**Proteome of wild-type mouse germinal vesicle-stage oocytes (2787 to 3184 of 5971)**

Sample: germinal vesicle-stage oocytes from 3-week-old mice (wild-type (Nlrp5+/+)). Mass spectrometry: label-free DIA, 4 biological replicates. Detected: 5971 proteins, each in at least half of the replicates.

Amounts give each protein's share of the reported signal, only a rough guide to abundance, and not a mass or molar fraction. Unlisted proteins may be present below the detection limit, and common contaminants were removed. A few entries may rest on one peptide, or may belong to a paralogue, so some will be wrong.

| rank | gene | abundance (ppm) | found in |
| --- | --- | --- | --- |
| 2787 | Actn3 | 36 | 4/4 |
| 2788 | L2hgdh | 36 | 4/4 |
| 2789 | Gapvd1 | 36 | 4/4 |
| 2790 | Ppp4r3a | 36 | 4/4 |
| 2791 | Mboat2 | 36 | 4/4 |
| 2792 | Macrod1 | 36 | 4/4 |
| 2793 | Tktl1 | 36 | 4/4 |
| 2794 | Epn2 | 36 | 4/4 |
| 2795 | Vti1b | 36 | 4/4 |
| 2796 | Ythdc2 | 36 | 4/4 |
| 2797 | Gstk1 | 36 | 4/4 |
| 2798 | Araf | 36 | 4/4 |
| 2799 | Smg7 | 36 | 4/4 |
| 2800 | Ckap4 | 36 | 4/4 |
| 2801 | Strn4 | 36 | 4/4 |
| 2802 | Ahcyl2 | 36 | 4/4 |
| 2803 | Git1 | 36 | 4/4 |
| 2804 | Ilkap | 36 | 4/4 |
| 2805 | Fibp | 36 | 4/4 |
| 2806 | Sdhc | 36 | 4/4 |
| 2807 | Cyfip2 | 36 | 4/4 |
| 2808 | Farsa | 36 | 4/4 |
| 2809 | Polr2c | 36 | 4/4 |
| 2810 | Anks1a | 36 | 4/4 |
| 2811 | Mprip | 36 | 4/4 |
| 2812 | Ninj2 | 36 | 4/4 |
| 2813 | Ttc39a | 36 | 4/4 |
| 2814 | Rheb | 36 | 4/4 |
| 2815 | Mesd | 35 | 4/4 |
| 2816 | Dnajb4 | 35 | 4/4 |
| 2817 | Bnip1 | 35 | 4/4 |
| 2818 | Abcf2 | 35 | 4/4 |
| 2819 | Polr2m | 35 | 4/4 |
| 2820 | Snx4 | 35 | 4/4 |
| 2821 | Phactr4 | 35 | 4/4 |
| 2822 | Ubac1 | 35 | 4/4 |
| 2823 | Snap29 | 35 | 4/4 |
| 2824 | Gosr1 | 35 | 4/4 |
| 2825 | Sgsm3 | 35 | 4/4 |
| 2826 | Mrpl4 | 35 | 4/4 |
| 2827 | Trmt11 | 35 | 4/4 |
| 2828 | Neu3 | 35 | 4/4 |
| 2829 | Palld | 35 | 4/4 |
| 2830 | Ipo13 | 35 | 3/4 |
| 2831 | Lrrfip2 | 35 | 4/4 |
| 2832 | Pdcd5 | 35 | 4/4 |
| 2833 | Akr1b7 | 35 | 4/4 |
| 2834 | Akap17b | 35 | 3/4 |
| 2835 | Nxf1 | 35 | 4/4 |
| 2836 | Akr1e2 | 35 | 4/4 |
| 2837 | Nup214 | 35 | 4/4 |
| 2838 | Hexd | 35 | 4/4 |
| 2839 | Ndor1 | 35 | 4/4 |
| 2840 | Pde3a | 35 | 4/4 |
| 2841 | Smyd4 | 35 | 4/4 |
| 2842 | Mrtfa | 35 | 4/4 |
| 2843 | Itm2b | 35 | 4/4 |
| 2844 | Bcat1 | 35 | 3/4 |
| 2845 | Alox8 | 35 | 4/4 |
| 2846 | Sh3bgrl2 | 35 | 4/4 |
| 2847 | Pcnp | 35 | 4/4 |
| 2848 | Abhd4 | 35 | 4/4 |
| 2849 | Skt | 35 | 4/4 |
| 2850 | Map4k4 | 35 | 4/4 |
| 2851 | Nup155 | 35 | 4/4 |
| 2852 | Pitpnb | 35 | 4/4 |
| 2853 | Usp34 | 35 | 4/4 |
| 2854 | Glyr1 | 35 | 4/4 |
| 2855 | Wdr44 | 35 | 4/4 |
| 2856 | Rapgef5 | 35 | 4/4 |
| 2857 | Crlf3 | 35 | 4/4 |
| 2858 | Acsbg1 | 35 | 4/4 |
| 2859 | Gopc | 35 | 4/4 |
| 2860 | Spg11 | 34 | 4/4 |
| 2861 | Flnc | 34 | 4/4 |
| 2862 | Haus5 | 34 | 4/4 |
| 2863 | Zfyve21 | 34 | 4/4 |
| 2864 | Klhl12 | 34 | 4/4 |
| 2865 | Slain2 | 34 | 4/4 |
| 2866 | Tmem33 | 34 | 4/4 |
| 2867 | Mboat7 | 34 | 4/4 |
| 2868 | Maged1 | 34 | 4/4 |
| 2869 | Prpf4 | 34 | 4/4 |
| 2870 | Uqcrb | 34 | 4/4 |
| 2871 | Derl1 | 34 | 4/4 |
| 2872 | Gas6 | 34 | 4/4 |
| 2873 | Lmf2 | 34 | 4/4 |
| 2874 | Phykpl | 34 | 4/4 |
| 2875 | Tmem30a | 34 | 4/4 |
| 2876 | Sbf1 | 34 | 4/4 |
| 2877 | Ncaph | 34 | 4/4 |
| 2878 | Nudcd3 | 34 | 4/4 |
| 2879 | Tex19.2 | 34 | 4/4 |
| 2880 | Stmn1 | 34 | 4/4 |
| 2881 | Bphl | 34 | 4/4 |
| 2882 | Slc7a1 | 34 | 4/4 |
| 2883 | Brcc3dc | 34 | 4/4 |
| 2884 | Patj | 34 | 4/4 |
| 2885 | Ralbp1 | 34 | 4/4 |
| 2886 | Lmf1 | 34 | 4/4 |
| 2887 | Asb6 | 34 | 4/4 |
| 2888 | Surf1 | 34 | 4/4 |
| 2889 | Washc4 | 34 | 4/4 |
| 2890 | Trappc13 | 34 | 4/4 |
| 2891 | Selenow | 34 | 4/4 |
| 2892 | Sf1 | 34 | 4/4 |
| 2893 | Rai14 | 34 | 4/4 |
| 2894 | Rhoc | 34 | 2/4 |
| 2895 | Tmem209 | 34 | 4/4 |
| 2896 | Pdcd2 | 34 | 4/4 |
| 2897 | Cox18 | 34 | 4/4 |
| 2898 | Lyrm4 | 34 | 4/4 |
| 2899 | Odr4 | 34 | 4/4 |
| 2900 | Usp46 | 34 | 4/4 |
| 2901 | Kdm3b | 34 | 4/4 |
| 2902 | Fabp3 | 34 | 3/4 |
| 2903 | H1-2 | 34 | 4/4 |
| 2904 | Lemd2 | 34 | 4/4 |
| 2905 | Spats2 | 33 | 4/4 |
| 2906 | Abat | 33 | 4/4 |
| 2907 | Cdh1 | 33 | 4/4 |
| 2908 | Cacna2d1 | 33 | 4/4 |
| 2909 | Clcn7 | 33 | 4/4 |
| 2910 | Ccz1 | 33 | 4/4 |
| 2911 | Ttc19 | 33 | 4/4 |
| 2912 | Setd6 | 33 | 4/4 |
| 2913 | Pex7 | 33 | 4/4 |
| 2914 | Cep250 | 33 | 4/4 |
| 2915 | Rbm8a | 33 | 4/4 |
| 2916 | Ghdc | 33 | 4/4 |
| 2917 | Slc35f2 | 33 | 4/4 |
| 2918 | Sf3a3 | 33 | 4/4 |
| 2919 | Myof | 33 | 4/4 |
| 2920 | Ddx11 | 33 | 4/4 |
| 2921 | Cadps2 | 33 | 4/4 |
| 2922 | Mtmr2 | 33 | 4/4 |
| 2923 | Tmed3 | 33 | 4/4 |
| 2924 | Ascc3 | 33 | 4/4 |
| 2925 | Galnt2 | 33 | 4/4 |
| 2926 | Ddx21 | 33 | 4/4 |
| 2927 | Nvl | 33 | 4/4 |
| 2928 | Shroom2 | 33 | 4/4 |
| 2929 | Ccdc22 | 33 | 4/4 |
| 2930 | Gsdma2/Gsdma | 33 | 4/4 |
| 2931 | Mrpl19 | 33 | 4/4 |
| 2932 | Cd55 | 33 | 4/4 |
| 2933 | Zfand2b | 33 | 4/4 |
| 2934 | Dhodh | 33 | 4/4 |
| 2935 | Cstb | 33 | 4/4 |
| 2936 | Raver1 | 33 | 4/4 |
| 2937 | Rabl3 | 33 | 4/4 |
| 2938 | P01864 | 33 | 2/4 |
| 2939 | Glb1 | 33 | 4/4 |
| 2940 | Fbxo45 | 33 | 4/4 |
| 2941 | Rpap1 | 33 | 4/4 |
| 2942 | Ccdc51 | 33 | 4/4 |
| 2943 | Rbpms | 33 | 4/4 |
| 2944 | Atp6v1f | 33 | 4/4 |
| 2945 | Mctp2 | 32 | 4/4 |
| 2946 | Zyx | 32 | 4/4 |
| 2947 | Rnf141 | 32 | 4/4 |
| 2948 | Entpd1 | 32 | 4/4 |
| 2949 | Kctd5 | 32 | 4/4 |
| 2950 | Plekhf1 | 32 | 4/4 |
| 2951 | Col1a1 | 32 | 4/4 |
| 2952 | Epg5 | 32 | 4/4 |
| 2953 | Chd1l | 32 | 4/4 |
| 2954 | Las1l | 32 | 4/4 |
| 2955 | Snap47 | 32 | 4/4 |
| 2956 | Mrpl21 | 32 | 4/4 |
| 2957 | Cdc123 | 32 | 4/4 |
| 2958 | Gosr2 | 32 | 4/4 |
| 2959 | Prkar2b | 32 | 4/4 |
| 2960 | Tmem263 | 32 | 4/4 |
| 2961 | Uevld | 32 | 4/4 |
| 2962 | Taf5 | 32 | 4/4 |
| 2963 | Sqstm1 | 32 | 4/4 |
| 2964 | Rnf7 | 32 | 4/4 |
| 2965 | Chuk | 32 | 4/4 |
| 2966 | Ctbp2 | 32 | 4/4 |
| 2967 | Tsc1 | 32 | 4/4 |
| 2968 | Ppie | 32 | 4/4 |
| 2969 | Lamtor2 | 32 | 4/4 |
| 2970 | Dennd1a | 32 | 4/4 |
| 2971 | Trappc4 | 32 | 4/4 |
| 2972 | Krt19 | 32 | 4/4 |
| 2973 | Nelfcd | 32 | 4/4 |
| 2974 | Bst2 | 32 | 4/4 |
| 2975 | Ppil2 | 32 | 4/4 |
| 2976 | Sri | 32 | 4/4 |
| 2977 | Nubp2 | 32 | 4/4 |
| 2978 | Fam136a | 32 | 4/4 |
| 2979 | Myo1d | 32 | 4/4 |
| 2980 | Cpq | 32 | 4/4 |
| 2981 | Pds5b | 32 | 4/4 |
| 2982 | Alg2 | 32 | 4/4 |
| 2983 | Uba3 | 32 | 4/4 |
| 2984 | Nxn | 32 | 4/4 |
| 2985 | Ambra1 | 32 | 4/4 |
| 2986 | Hykk | 32 | 4/4 |
| 2987 | Nmt2 | 32 | 4/4 |
| 2988 | Mad1l1 | 32 | 4/4 |
| 2989 | Zfp36l2 | 32 | 4/4 |
| 2990 | Ubqln2 | 32 | 4/4 |
| 2991 | Fbxo21 | 32 | 4/4 |
| 2992 | Pkn2 | 32 | 4/4 |
| 2993 | Arvcf | 32 | 4/4 |
| 2994 | Dnajc2 | 32 | 4/4 |
| 2995 | Bcl2l13 | 32 | 4/4 |
| 2996 | Yif1b | 32 | 4/4 |
| 2997 | Pla2g6 | 32 | 4/4 |
| 2998 | Atp8a1 | 31 | 4/4 |
| 2999 | Fyn | 31 | 4/4 |
| 3000 | Vwa5a | 31 | 4/4 |
| 3001 | Ap3m2 | 31 | 4/4 |
| 3002 | Sntb2 | 31 | 4/4 |
| 3003 | Selenos | 31 | 4/4 |
| 3004 | Rab12 | 31 | 4/4 |
| 3005 | Ccdc9 | 31 | 4/4 |
| 3006 | Nit1 | 31 | 4/4 |
| 3007 | Apba1 | 31 | 4/4 |
| 3008 | Supt5h | 31 | 4/4 |
| 3009 | Klhl18 | 31 | 4/4 |
| 3010 | Itpa | 31 | 4/4 |
| 3011 | Prkacb | 31 | 4/4 |
| 3012 | Aph1a | 31 | 4/4 |
| 3013 | Mast2 | 31 | 4/4 |
| 3014 | Romo1 | 31 | 4/4 |
| 3015 | Lrrc28 | 31 | 4/4 |
| 3016 | Prickle1 | 31 | 4/4 |
| 3017 | Dock7 | 31 | 4/4 |
| 3018 | Slc25a46 | 31 | 4/4 |
| 3019 | Rbm22 | 31 | 4/4 |
| 3020 | Arf2 | 31 | 4/4 |
| 3021 | Ubxn6 | 31 | 4/4 |
| 3022 | Rusf1 | 31 | 4/4 |
| 3023 | Enah | 31 | 4/4 |
| 3024 | Armc6 | 31 | 4/4 |
| 3025 | Mcu | 31 | 4/4 |
| 3026 | Ciapin1 | 31 | 4/4 |
| 3027 | Tspan6 | 31 | 4/4 |
| 3028 | Ampd2 | 31 | 4/4 |
| 3029 | Ptprg | 31 | 4/4 |
| 3030 | Cd151 | 31 | 4/4 |
| 3031 | Rfc1 | 31 | 4/4 |
| 3032 | Hspb1 | 31 | 4/4 |
| 3033 | Ube2q2 | 31 | 4/4 |
| 3034 | Nisch | 31 | 4/4 |
| 3035 | Igf1r | 31 | 4/4 |
| 3036 | Rbbp9 | 31 | 4/4 |
| 3037 | Exd2 | 31 | 4/4 |
| 3038 | Dhx57 | 31 | 4/4 |
| 3039 | Abcd1 | 31 | 4/4 |
| 3040 | Sgsm1 | 31 | 4/4 |
| 3041 | Kif4 | 31 | 4/4 |
| 3042 | Efcab14 | 31 | 4/4 |
| 3043 | Rnpep | 31 | 4/4 |
| 3044 | Stx4 | 31 | 4/4 |
| 3045 | Manf | 31 | 4/4 |
| 3046 | Yrdc | 31 | 4/4 |
| 3047 | Rpl19 | 31 | 4/4 |
| 3048 | Nmi | 31 | 3/4 |
| 3049 | Sh3bp2 | 31 | 4/4 |
| 3050 | Orc3 | 31 | 4/4 |
| 3051 | Dap3 | 30 | 4/4 |
| 3052 | Spag9 | 30 | 4/4 |
| 3053 | Pusl1 | 30 | 4/4 |
| 3054 | Bcar3 | 30 | 4/4 |
| 3055 | Ablim2 | 30 | 4/4 |
| 3056 | Gtse1 | 30 | 4/4 |
| 3057 | Ndufa1 | 30 | 4/4 |
| 3058 | Cbx1 | 30 | 4/4 |
| 3059 | Cox6b2 | 30 | 4/4 |
| 3060 | Aktip | 30 | 4/4 |
| 3061 | Abi2 | 30 | 4/4 |
| 3062 | Qrsl1 | 30 | 4/4 |
| 3063 | Lin28a | 30 | 4/4 |
| 3064 | Babam2 | 30 | 4/4 |
| 3065 | Kctd3 | 30 | 4/4 |
| 3066 | Ppp1r21 | 30 | 4/4 |
| 3067 | Grwd1 | 30 | 4/4 |
| 3068 | Tmlhe | 30 | 3/4 |
| 3069 | Nup35 | 30 | 4/4 |
| 3070 | H1-5 | 30 | 4/4 |
| 3071 | Snrpb/Snrpn | 30 | 4/4 |
| 3072 | Tanc2 | 30 | 4/4 |
| 3073 | Map7d1 | 30 | 4/4 |
| 3074 | Bax | 30 | 4/4 |
| 3075 | Pecam1 | 30 | 4/4 |
| 3076 | Mgst1 | 30 | 4/4 |
| 3077 | Orc4 | 30 | 4/4 |
| 3078 | Ano6 | 30 | 4/4 |
| 3079 | Bicd2 | 30 | 4/4 |
| 3080 | Tiprl | 30 | 4/4 |
| 3081 | Hs2st1 | 30 | 4/4 |
| 3082 | Ogfod3 | 30 | 4/4 |
| 3083 | Cd164l2 | 30 | 4/4 |
| 3084 | Rnf20 | 30 | 4/4 |
| 3085 | Mlf2 | 30 | 4/4 |
| 3086 | Rfk | 30 | 4/4 |
| 3087 | Trappc9 | 30 | 4/4 |
| 3088 | Eef1akmt1 | 30 | 4/4 |
| 3089 | Tbc1d8 | 30 | 4/4 |
| 3090 | Trim3 | 29 | 4/4 |
| 3091 | Top2a | 29 | 4/4 |
| 3092 | Mrpl22 | 29 | 4/4 |
| 3093 | Tor1aip1 | 29 | 4/4 |
| 3094 | Lhfpl2 | 29 | 4/4 |
| 3095 | Ndufaf4 | 29 | 4/4 |
| 3096 | Col6a4 | 29 | 4/4 |
| 3097 | Anapc1 | 29 | 4/4 |
| 3098 | Mtif2 | 29 | 4/4 |
| 3099 | Il1rap | 29 | 4/4 |
| 3100 | Slc38a7 | 29 | 4/4 |
| 3101 | Pdk1 | 29 | 4/4 |
| 3102 | Ppcs | 29 | 4/4 |
| 3103 | Trmt6 | 29 | 4/4 |
| 3104 | Edf1 | 29 | 4/4 |
| 3105 | Snrpf | 29 | 4/4 |
| 3106 | Gtf2b | 29 | 4/4 |
| 3107 | Clptm1l | 29 | 4/4 |
| 3108 | Tdrd12 | 29 | 4/4 |
| 3109 | Stk31 | 29 | 4/4 |
| 3110 | Rab23 | 29 | 4/4 |
| 3111 | Mre11 | 29 | 4/4 |
| 3112 | Gpr107 | 29 | 4/4 |
| 3113 | Stk3 | 29 | 4/4 |
| 3114 | Smg9 | 29 | 4/4 |
| 3115 | Golga3 | 29 | 4/4 |
| 3116 | Dnajc21 | 29 | 4/4 |
| 3117 | Asl | 29 | 4/4 |
| 3118 | Psat1 | 29 | 4/4 |
| 3119 | Smc1a | 29 | 4/4 |
| 3120 | Ylpm1 | 29 | 4/4 |
| 3121 | Pus7 | 29 | 4/4 |
| 3122 | Osbp2 | 29 | 4/4 |
| 3123 | Sdf4 | 29 | 4/4 |
| 3124 | Smpd4 | 29 | 4/4 |
| 3125 | Svil | 29 | 4/4 |
| 3126 | Cers5 | 29 | 4/4 |
| 3127 | Cnot2 | 29 | 4/4 |
| 3128 | Hspg2 | 29 | 4/4 |
| 3129 | Lsm12 | 29 | 4/4 |
| 3130 | Znf592 | 29 | 4/4 |
| 3131 | Ankrd13a | 29 | 4/4 |
| 3132 | Ctsb | 29 | 4/4 |
| 3133 | Gstz1 | 29 | 4/4 |
| 3134 | Shb | 29 | 4/4 |
| 3135 | Rbm27 | 29 | 4/4 |
| 3136 | Uqcr11 | 29 | 3/4 |
| 3137 | Pan2 | 29 | 4/4 |
| 3138 | Sort1 | 29 | 4/4 |
| 3139 | Wdr43 | 29 | 4/4 |
| 3140 | Rabep2 | 29 | 4/4 |
| 3141 | Nudt3 | 29 | 4/4 |
| 3142 | Mapkap1 | 29 | 4/4 |
| 3143 | Itgb3 | 29 | 4/4 |
| 3144 | Kif16b | 29 | 4/4 |
| 3145 | Q8BGC1 | 29 | 4/4 |
| 3146 | Sin3b | 29 | 4/4 |
| 3147 | Mrpl37 | 29 | 4/4 |
| 3148 | Idi1 | 29 | 4/4 |
| 3149 | Braf | 29 | 4/4 |
| 3150 | Agpat1 | 29 | 4/4 |
| 3151 | Hpf1 | 29 | 4/4 |
| 3152 | Fnip1 | 29 | 4/4 |
| 3153 | P3h1 | 29 | 4/4 |
| 3154 | Crtap | 29 | 4/4 |
| 3155 | Gpx6 | 29 | 4/4 |
| 3156 | Pdap1 | 28 | 4/4 |
| 3157 | Coq6 | 28 | 4/4 |
| 3158 | Atp6v1d | 28 | 4/4 |
| 3159 | Ndufa5 | 28 | 4/4 |
| 3160 | Heatr5b | 28 | 4/4 |
| 3161 | Ints11 | 28 | 4/4 |
| 3162 | Armh3 | 28 | 4/4 |
| 3163 | Rab8a | 28 | 4/4 |
| 3164 | Ube2j2 | 28 | 4/4 |
| 3165 | Rubcn | 28 | 4/4 |
| 3166 | Psmg3 | 28 | 4/4 |
| 3167 | Alyref | 28 | 4/4 |
| 3168 | Pcmtd1 | 28 | 4/4 |
| 3169 | Aurkc | 28 | 4/4 |
| 3170 | Vps53 | 28 | 4/4 |
| 3171 | Top2b | 28 | 4/4 |
| 3172 | Cwc27 | 28 | 4/4 |
| 3173 | Scyl3 | 28 | 4/4 |
| 3174 | Ppil4 | 28 | 4/4 |
| 3175 | Rpl31 | 28 | 4/4 |
| 3176 | Fmo5 | 28 | 4/4 |
| 3177 | Dgke | 28 | 4/4 |
| 3178 | Kif11 | 28 | 4/4 |
| 3179 | Abcb8 | 28 | 4/4 |
| 3180 | Mycbp | 28 | 4/4 |
| 3181 | Kash5 | 28 | 4/4 |
| 3182 | Plekhf2 | 28 | 4/4 |
| 3183 | Anpep | 28 | 4/4 |
| 3184 | Vnn1 | 28 | 4/4 |